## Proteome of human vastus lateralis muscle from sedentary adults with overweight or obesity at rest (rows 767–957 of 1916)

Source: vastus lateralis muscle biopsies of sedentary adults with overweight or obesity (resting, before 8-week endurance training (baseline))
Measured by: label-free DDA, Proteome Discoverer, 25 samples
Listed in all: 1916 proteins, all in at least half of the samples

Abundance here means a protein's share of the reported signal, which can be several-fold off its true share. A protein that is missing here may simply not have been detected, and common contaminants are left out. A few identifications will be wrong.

| gene | accession | description | share (ppm) | seen in |
| --- | --- | --- | --- | --- |
| FAM162A | Q96A26 | Protein FAM162A | 34 | 25/25 |
| UCHL1 | P09936 | Ubiquitin carboxyl-terminal hydrolase isozyme L1 | 34 | 25/25 |
| PA2G4 | Q9UQ80 | Proliferation-associated protein 2G4 | 34 | 25/25 |
| PPP1R7 | Q15435 | Protein phosphatase 1 regulatory subunit 7 | 34 | 25/25 |
| PPA1 | Q15181 | Inorganic pyrophosphatase | 34 | 25/25 |
| APOO | Q9BUR5 | MICOS complex subunit MIC26 | 34 | 25/25 |
| SLMAP | Q14BN4 | Sarcolemmal membrane-associated protein | 34 | 25/25 |
| MIF | P14174 | Macrophage migration inhibitory factor | 34 | 25/25 |
| MYL12B | O14950 | Myosin regulatory light chain 12B | 33 | 25/25 |
| NDUFB11 | Q9NX14 | NADH dehydrogenase [ubiquinone] 1 beta subcomplex subunit 11, mitochondrial | 33 | 25/25 |
| RTCB | Q9Y3I0 | RNA-splicing ligase RtcB homolog | 33 | 25/25 |
| MAPRE2 | Q15555 | Microtubule-associated protein RP/EB family member 2 | 33 | 25/25 |
| DHRS7 | Q9Y394 | Dehydrogenase/reductase SDR family member 7 | 33 | 25/25 |
| SAR1B | Q9Y6B6 | Small COPII coat GTPase SAR1B | 33 | 25/25 |
| PSMB2 | P49721 | Proteasome subunit beta type-2 | 33 | 25/25 |
| GCLC | P48506 | Glutamate--cysteine ligase catalytic subunit | 33 | 25/25 |
| GPX4 | P36969 | Phospholipid hydroperoxide glutathione peroxidase GPX4 | 33 | 25/25 |
| TMEM38A | Q9H6F2 | Trimeric intracellular cation channel type A | 33 | 25/25 |
| SNCA | P37840 | Alpha-synuclein | 33 | 25/25 |
| VAPA | Q9P0L0 | Vesicle-associated membrane protein-associated protein A | 33 | 25/25 |
| GSTK1 | Q9Y2Q3 | Glutathione S-transferase kappa 1 | 32 | 25/25 |
| IGKV2-40 | A0A087WW87 | Immunoglobulin kappa variable 2-40 | 32 | 22/25 |
| TUBA8 | Q9NY65 | Tubulin alpha-8 chain | 32 | 25/25 |
| ACO1 | P21399 | Cytoplasmic aconitate hydratase | 32 | 25/25 |
| PPP1CB | P62140 | Serine/threonine-protein phosphatase PP1-beta catalytic subunit | 32 | 25/25 |
| APOC2 | P02655 | Apolipoprotein C-II | 32 | 25/25 |
| UBAC1 | Q9BSL1 | Ubiquitin-associated domain-containing protein 1 | 32 | 25/25 |
| TIMM9 | Q9Y5J7 | Mitochondrial import inner membrane translocase subunit Tim9 | 32 | 25/25 |
| MAP2K6 | P52564 | Dual specificity mitogen-activated protein kinase kinase 6 | 32 | 25/25 |
| PSMD13 | Q9UNM6 | 26S proteasome non-ATPase regulatory subunit 13 | 32 | 25/25 |
| RHOA | P61586 | Transforming protein RhoA | 32 | 25/25 |
| GANAB | Q14697 | Neutral alpha-glucosidase AB | 32 | 25/25 |
| RBP4 | P02753 | Retinol-binding protein 4 | 32 | 25/25 |
| HMGB1 | P09429 | High mobility group protein B1 | 32 | 25/25 |
| CYRIB | Q9NUQ9 | CYFIP-related Rac1 interactor B | 32 | 25/25 |
| HSD17B10 | Q99714 | 3-hydroxyacyl-CoA dehydrogenase type-2 | 32 | 25/25 |
| PGP | A6NDG6 | Glycerol-3-phosphate phosphatase | 32 | 25/25 |
| CDC37 | Q16543 | Hsp90 co-chaperone Cdc37 | 31 | 25/25 |
| DNAJB4 | Q9UDY4 | DnaJ homolog subfamily B member 4 | 31 | 25/25 |
| CAV3 | P56539 | Caveolin-3 | 31 | 25/25 |
| TWF2 | Q6IBS0 | Twinfilin-2 | 31 | 25/25 |
| CYB5B | O43169 | Cytochrome b5 type B | 31 | 25/25 |
| PPP1CA | P62136 | Serine/threonine-protein phosphatase PP1-alpha catalytic subunit | 31 | 25/25 |
| RPS9 | P46781 | Small ribosomal subunit protein uS4 | 31 | 25/25 |
| NQO2 | P16083 | Ribosyldihydronicotinamide dehydrogenase [quinone] | 31 | 25/25 |
| RIDA | P52758 | 2-iminobutanoate/2-iminopropanoate deaminase | 31 | 25/25 |
| RPS10 | P46783 | Small ribosomal subunit protein eS10 | 30 | 25/25 |
| QARS1 | P47897 | Glutamine--tRNA ligase | 30 | 25/25 |
| POTEI | P0CG38 | POTE ankyrin domain family member I | 30 | 25/25 |
| TMEM143 | Q96AN5 | Transmembrane protein 143 | 30 | 25/25 |
| NAP1L4 | Q99733 | Nucleosome assembly protein 1-like 4 | 30 | 25/25 |
| ACOT13 | Q9NPJ3 | Acyl-coenzyme A thioesterase 13 | 30 | 25/25 |
| ST13 | P50502 | Hsc70-interacting protein | 30 | 25/25 |
| PAFAH1B1 | P43034 | Platelet-activating factor acetylhydrolase IB subunit beta | 29 | 25/25 |
| TPM4 | P67936 | Tropomyosin alpha-4 chain | 29 | 25/25 |
| PANK4 | Q9NVE7 | 4'-phosphopantetheine phosphatase | 29 | 25/25 |
| TMT1A | Q9H8H3 | Thiol S-methyltransferase TMT1A | 29 | 25/25 |
| SERPINF1 | P36955 | Pigment epithelium-derived factor | 29 | 25/25 |
| PLG | P00747 | Plasminogen | 29 | 25/25 |
| KPNA4 | O00629 | Importin subunit alpha-3 | 29 | 25/25 |
| RUVBL2 | Q9Y230 | RuvB-like 2 | 29 | 25/25 |
| CLU | P10909 | Clusterin | 29 | 25/25 |
| PITRM1 | Q5JRX3 | Presequence protease, mitochondrial | 28 | 25/25 |
| PSMC1 | P62191 | 26S proteasome regulatory subunit 4 | 28 | 25/25 |
| FAH | P16930 | Fumarylacetoacetase | 28 | 25/25 |
| TRIM54 | Q9BYV2 | Tripartite motif-containing protein 54 | 28 | 25/25 |
| COQ10A | Q96MF6 | Coenzyme Q-binding protein COQ10 homolog A, mitochondrial | 28 | 25/25 |
| UBE2M | P61081 | NEDD8-conjugating enzyme Ubc12 | 28 | 25/25 |
| FLNB | O75369 | Filamin-B | 28 | 25/25 |
| KNG1 | P01042 | Kininogen-1 | 28 | 25/25 |
| HDHD2 | Q9H0R4 | Haloacid dehalogenase-like hydrolase domain-containing protein 2 | 27 | 25/25 |
| VTN | P04004 | Vitronectin | 27 | 25/25 |
| NPM1 | P06748 | Nucleophosmin | 27 | 25/25 |
| LYPLA1 | O75608 | Acyl-protein thioesterase 1 | 27 | 25/25 |
| PDCD5 | O14737 | Programmed cell death protein 5 | 27 | 25/25 |
| PSMB4 | P28070 | Proteasome subunit beta type-4 | 27 | 25/25 |
| PGRMC2 | O15173 | Membrane-associated progesterone receptor component 2 | 27 | 25/25 |
| H2BC18 | Q5QNW6 | Histone H2B type 2-F | 26 | 25/25 |
| CUL5 | Q93034 | Cullin-5 | 26 | 25/25 |
| RAB12 | Q6IQ22 | Ras-related protein Rab-12 | 26 | 25/25 |
| PSMB5 | P28074 | Proteasome subunit beta type-5 | 26 | 25/25 |
| BPGM | P07738 | Bisphosphoglycerate mutase | 26 | 25/25 |
| MTX2 | O75431 | Metaxin-2 | 26 | 25/25 |
| HSP90B1 | P14625 | Endoplasmin | 26 | 25/25 |
| ATP1B1 | P05026 | Sodium/potassium-transporting ATPase subunit beta-1 | 26 | 25/25 |
| NEXN | Q0ZGT2 | Nexilin | 26 | 25/25 |
| NAPA | P54920 | Alpha-soluble NSF attachment protein | 26 | 25/25 |
| PSMC5 | P62195 | 26S proteasome regulatory subunit 8 | 26 | 25/25 |
| DENR | O43583 | Density-regulated protein | 25 | 25/25 |
| MPP1 | Q00013 | 55 kDa erythrocyte membrane protein | 25 | 25/25 |
| ME2 | P23368 | NAD-dependent malic enzyme, mitochondrial | 25 | 25/25 |
| UBE2I | P63279 | SUMO-conjugating enzyme UBC9 | 25 | 25/25 |
| KPNA3 | O00505 | Importin subunit alpha-4 | 25 | 25/25 |
| L2HGDH | Q9H9P8 | L-2-hydroxyglutarate dehydrogenase, mitochondrial | 25 | 25/25 |
| NDUFA3 | O95167 | NADH dehydrogenase [ubiquinone] 1 alpha subcomplex subunit 3 | 25 | 25/25 |
| CAMK2G | Q13555 | Calcium/calmodulin-dependent protein kinase type II subunit gamma | 25 | 25/25 |
| RAB10 | P61026 | Ras-related protein Rab-10 | 25 | 25/25 |
| C11orf54 | Q9H0W9 | Ester hydrolase C11orf54 | 25 | 25/25 |
| PSMB7 | Q99436 | Proteasome subunit beta type-7 | 25 | 25/25 |
| REEP5 | Q00765 | Receptor expression-enhancing protein 5 | 25 | 25/25 |
| ARF3 | P61204 | ADP-ribosylation factor 3 | 25 | 25/25 |
| OXSR1 | O95747 | Serine/threonine-protein kinase OSR1 | 25 | 25/25 |
| ECPAS | Q5VYK3 | Proteasome adapter and scaffold protein ECM29 | 25 | 25/25 |
| PNP | P00491 | Purine nucleoside phosphorylase | 25 | 25/25 |
| EPB41 | P11171 | Protein 4.1 | 25 | 25/25 |
| ARHGDIA | P52565 | Rho GDP-dissociation inhibitor 1 | 25 | 25/25 |
| RPL27 | P61353 | Large ribosomal subunit protein eL27 | 24 | 25/25 |
| PYGL | P06737 | Glycogen phosphorylase, liver form | 24 | 22/25 |
| YBX3 | P16989 | Y-box-binding protein 3 | 24 | 25/25 |
| NAMPT | P43490 | Nicotinamide phosphoribosyltransferase | 24 | 25/25 |
| TUBB2A | Q13885 | Tubulin beta-2A chain | 24 | 25/25 |
| AIMP1 | Q12904 | Aminoacyl tRNA synthase complex-interacting multifunctional protein 1 | 24 | 25/25 |
| MT-ND4 | P03905 | NADH-ubiquinone oxidoreductase chain 4 | 24 | 25/25 |
| COA6 | Q5JTJ3 | Cytochrome c oxidase assembly factor 6 homolog | 24 | 25/25 |
| RPL12 | P30050 | Large ribosomal subunit protein uL11 | 24 | 25/25 |
| SKP1 | P63208 | S-phase kinase-associated protein 1 | 24 | 25/25 |
| ELOB | Q15370 | Elongin-B | 23 | 25/25 |
| RPS4X | P62701 | Small ribosomal subunit protein eS4, X isoform | 23 | 25/25 |
| TXNRD1 | Q16881 | Thioredoxin reductase 1, cytoplasmic | 23 | 25/25 |
| MICOS13 | Q5XKP0 | MICOS complex subunit MIC13 | 23 | 25/25 |
| ADHFE1 | Q8IWW8 | Hydroxyacid-oxoacid transhydrogenase, mitochondrial | 23 | 25/25 |
| ACY1 | Q03154 | Aminoacylase-1 | 23 | 25/25 |
| HDHD5 | Q9BXW7 | Haloacid dehalogenase-like hydrolase domain-containing 5 | 23 | 25/25 |
| TFAM | Q00059 | Transcription factor A, mitochondrial | 23 | 25/25 |
| UBE2L3 | P68036 | Ubiquitin-conjugating enzyme E2 L3 | 23 | 25/25 |
| LRRC39 | Q96DD0 | Leucine-rich repeat-containing protein 39 | 23 | 25/25 |
| COX7B | P24311 | Cytochrome c oxidase subunit 7B, mitochondrial | 23 | 25/25 |
| COPS6 | Q7L5N1 | COP9 signalosome complex subunit 6 | 23 | 25/25 |
| NDUFB1 | O75438 | NADH dehydrogenase [ubiquinone] 1 beta subcomplex subunit 1 | 23 | 25/25 |
| MTPN | P58546 | Myotrophin | 23 | 25/25 |
| PSMD7 | P51665 | 26S proteasome non-ATPase regulatory subunit 7 | 23 | 25/25 |
| SNRPE | P62304 | Small nuclear ribonucleoprotein E | 23 | 25/25 |
| ALAD | P13716 | Delta-aminolevulinic acid dehydratase | 23 | 25/25 |
| RPL7A | P62424 | Large ribosomal subunit protein eL8 | 22 | 25/25 |
| RPL7 | P18124 | Large ribosomal subunit protein uL30 | 22 | 25/25 |
| PGAM1 | P18669 | Phosphoglycerate mutase 1 | 22 | 25/25 |
| TUBB6 | Q9BUF5 | Tubulin beta-6 chain | 22 | 21/25 |
| C9 | P02748 | Complement component C9 | 22 | 25/25 |
| RAD23B | P54727 | UV excision repair protein RAD23 homolog B | 22 | 25/25 |
| SGCG | Q13326 | Gamma-sarcoglycan | 22 | 25/25 |
| SERPINF2 | P08697 | Alpha-2-antiplasmin | 22 | 25/25 |
| IMPA2 | O14732 | Inositol monophosphatase 2 | 22 | 25/25 |
| RPL23 | P62829 | Large ribosomal subunit protein uL14 | 22 | 25/25 |
| MYH7B | A7E2Y1 | Myosin-7B | 22 | 25/25 |
| SYNCRIP | O60506 | Heterogeneous nuclear ribonucleoprotein Q | 22 | 25/25 |
| HNRNPA1 | P09651 | Heterogeneous nuclear ribonucleoprotein A1 | 22 | 25/25 |
| GLOD4 | Q9HC38 | Glyoxalase domain-containing protein 4 | 21 | 25/25 |
| COL14A1 | Q05707 | Collagen alpha-1(XIV) chain | 21 | 25/25 |
| ANXA4 | P09525 | Annexin A4 | 21 | 25/25 |
| HSPB3 | Q12988 | Heat shock protein beta-3 | 21 | 25/25 |
| CDC42 | P60953 | Cell division control protein 42 homolog | 21 | 25/25 |
| MAP2K2 | P36507 | Dual specificity mitogen-activated protein kinase kinase 2 | 21 | 25/25 |
| TUBA1B | P68363 | Tubulin alpha-1B chain | 21 | 25/25 |
| ABHD14B | Q96IU4 | Putative protein-lysine deacylase ABHD14B | 21 | 25/25 |
| NDUFA11 | Q86Y39 | NADH dehydrogenase [ubiquinone] 1 alpha subcomplex subunit 11 | 21 | 25/25 |
| POTEJ | P0CG39 | POTE ankyrin domain family member J | 21 | 25/25 |
| ITGB1 | P05556 | Integrin beta-1 | 21 | 25/25 |
| IDH3G | P51553 | Isocitrate dehydrogenase [NAD] subunit gamma, mitochondrial | 21 | 25/25 |
| DNPH1 | O43598 | 5-hydroxymethyl-dUMP N-hydrolase | 20 | 25/25 |
| PDAP1 | Q13442 | 28 kDa heat- and acid-stable phosphoprotein | 20 | 25/25 |
| PPP5C | P53041 | Serine/threonine-protein phosphatase 5 | 20 | 25/25 |
| RPS7 | P62081 | Small ribosomal subunit protein eS7 | 20 | 25/25 |
| BDH1 | Q02338 | D-beta-hydroxybutyrate dehydrogenase, mitochondrial | 20 | 25/25 |
| GNPDA1 | P46926 | Glucosamine-6-phosphate deaminase 1 | 20 | 25/25 |
| NIT2 | Q9NQR4 | Omega-amidase NIT2 | 20 | 25/25 |
| B2M | P61769 | Beta-2-microglobulin | 20 | 25/25 |
| CALD1 | Q05682 | Caldesmon | 20 | 25/25 |
| CNDP2 | Q96KP4 | Cytosolic non-specific dipeptidase | 20 | 25/25 |
| MAP3K20 | Q9NYL2 | Mitogen-activated protein kinase kinase kinase 20 | 20 | 25/25 |
| TMEM126A | Q9H061 | Transmembrane protein 126A | 20 | 25/25 |
| MT-CO3 | P00414 | Cytochrome c oxidase subunit 3 | 20 | 25/25 |
| RAB2A | P61019 | Ras-related protein Rab-2A | 20 | 25/25 |
| RPL17 | P18621 | Large ribosomal subunit protein uL22 | 20 | 25/25 |
| RARS1 | P54136 | Arginine--tRNA ligase, cytoplasmic | 20 | 25/25 |
| BCAT2 | O15382 | Branched-chain-amino-acid aminotransferase, mitochondrial | 20 | 25/25 |
| GSR | P00390 | Glutathione reductase, mitochondrial | 19 | 25/25 |
| COPS7A | Q9UBW8 | COP9 signalosome complex subunit 7a | 19 | 25/25 |
| CUTA | O60888 | Protein CutA | 19 | 25/25 |
| OTUB1 | Q96FW1 | Ubiquitin thioesterase OTUB1 | 19 | 25/25 |
| ACSL3 | O95573 | Fatty acid CoA ligase Acsl3 | 19 | 25/25 |
| CLIP1 | P30622 | CAP-Gly domain-containing linker protein 1 | 19 | 25/25 |
| COL6A6 | A6NMZ7 | Collagen alpha-6(VI) chain | 19 | 25/25 |
| NIPSNAP3B | Q9BS92 | Protein NipSnap homolog 3B | 19 | 25/25 |
| LMAN1 | P49257 | Protein ERGIC-53 | 19 | 25/25 |
| EIF4H | Q15056 | Eukaryotic translation initiation factor 4H | 19 | 25/25 |
| MPC2 | O95563 | Mitochondrial pyruvate carrier 2 | 19 | 25/25 |
| RPL4 | P36578 | Large ribosomal subunit protein uL4 | 19 | 25/25 |
| IMPA1 | P29218 | Inositol monophosphatase 1 | 19 | 25/25 |
| RPL13A | P40429 | Large ribosomal subunit protein uL13 | 19 | 25/25 |
| CNN1 | P51911 | Calponin-1 | 19 | 25/25 |
| SSBP1 | Q04837 | Single-stranded DNA-binding protein, mitochondrial | 19 | 25/25 |